## Lmf2, Lipase maturation factor 2, Rattus norvegicus

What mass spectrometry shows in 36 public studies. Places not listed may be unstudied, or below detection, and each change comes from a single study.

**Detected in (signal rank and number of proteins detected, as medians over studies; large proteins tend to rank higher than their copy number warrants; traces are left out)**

* INS-1E cells — no. 1700 of 10000 (1 study)
* blood — no. 660 of 1400 (1 study)
* lung — no. 1300 of 5100 (3 studies, 1300 to 3400)
* biotube graft — no. 760 of 1600 (1 study)
* C6 cells — no. 820 of 1300 (1 study)
* NR8383 cells — no. 1700 of 6000 (1 study)
* submandibular gland — no. 1600 of 4700 (1 study)
* glomerulus — no. 2000 of 6200 (1 study)
* astrocytes — no. 1600 of 3700 (1 study)
* liver — no. 1700 of 4100 (5 studies, 1000 to 3500)
* trigeminal ganglion — no. 1900 of 4800 (1 study)
* primary hepatocytes — no. 1400 of 2200 (1 study)
* cultured neuronal cells — no. 2500 of 6300 (1 study)
* RCS cells — no. 1900 of 3400 (1 study)
* kidney tubules — no. 2800 of 5900 (1 study)
* INS-1 832/13 cells — no. 2100 of 3200 (1 study)
* INS-1 cells — no. 2600 of 4600 (1 study)
* spinal cord — no. 2800 of 5500 (4 studies, 1900 to 4200)
* oligodendrocyte precursor cells — no. 2300 of 3400 (1 study)
* kidney — no. 3700 of 7600 (2 studies, 3100 to 4300)
* bone marrow mesenchymal stromal cells — no. 3900 of 7300 (1 study)
* heart — no. 3800 of 6500 (2 studies, 3300 to 4200)
* neurointermediate lobe of pituitary — no. 4400 of 7800 (1 study)
* primitive heart tube — no. 4200 of 7100 (1 study)
* hippocampus — no. 4900 of 8500 (2 studies, 4800 to 4900)
* heart primordium — no. 4500 of 7200 (1 study)

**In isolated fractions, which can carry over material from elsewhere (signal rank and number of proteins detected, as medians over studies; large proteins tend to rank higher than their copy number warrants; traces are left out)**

* INS-1E cells, membranes — no. 740 of 9300 (1 study)
* L6 myoblasts, membranes — no. 1800 of 6200 (1 study)
* INS-1E cells, nucleus — no. 2700 of 9300 (1 study)

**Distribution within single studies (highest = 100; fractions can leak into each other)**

* fractions of INS-1E cells: membranes 100, whole 35, nucleus 16

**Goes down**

* angiotumoroid (tumor cells plus microvascular fragments) vs microvascular fragment spheroid, in angiotumoroids of primary rat breast tumor cells co-cultured with adipose-derived microvascular fragments in low-attachment culture vs spheroids of rat adipose-derived microvascular fragments grown in low-attachment culture: 1.9-fold (n=4)
* 3 days of differentiation vs undifferentiated myoblasts, in membrane-enriched fraction of rat L6 myoblast cell line differentiated into myotubes: 1.9-fold (n=3)
* 7-day myotubes vs undifferentiated myoblasts, in membrane-enriched fraction of rat L6 myoblast cell line differentiated into myotubes: 2.1-fold (n=3)

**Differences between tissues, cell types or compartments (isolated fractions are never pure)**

* membrane fraction vs total lysate, in Rattus norvegicus INS-1E cells: 2.1-fold higher (n=3)
* nucleus vs total lysate, in Rattus norvegicus INS-1E cells: 2.1-fold lower (n=3)
* kidney vs lung, in Rattus norvegicus: 2.6-fold lower (n=8, technical repeats)
* tubules vs glomeruli, after ex vivo perifusion, in Rattus norvegicus: 2.1-fold lower (n=3)